# Triticum aestivum LOC123164533 (Uncharacterized protein)

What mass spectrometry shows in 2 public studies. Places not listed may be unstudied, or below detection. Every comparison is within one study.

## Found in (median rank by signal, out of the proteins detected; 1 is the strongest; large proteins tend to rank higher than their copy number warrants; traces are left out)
leaf: #1500 of 4100 (1 study)
root: #3900 of 6100 (1 study)

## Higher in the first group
leaves of hydroponically grown wheat seedlings (cultivar Leningradskaya 6) | drought (20% PEG-6000, 8 days) vs control | 1.4× (n=3)